## Apolipoprotein A-I (APOA1), Salmo salar

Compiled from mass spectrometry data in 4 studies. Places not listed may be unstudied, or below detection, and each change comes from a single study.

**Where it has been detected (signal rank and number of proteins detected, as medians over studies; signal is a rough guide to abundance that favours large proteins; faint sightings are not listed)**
- blood plasma — #5 of 370 (1 study)
- blood serum — #12 of 440 (1 study)
- skin mucus — #18 of 860 (1 study)
- telencephalon — #530 of 9700 (1 study)
- pituitary gland — #560 of 9400 (1 study)
- optic tectum — #850 of 9400 (1 study)
- cerebellum — #870 of 9300 (1 study)
- medulla oblongata — #920 of 9100 (1 study)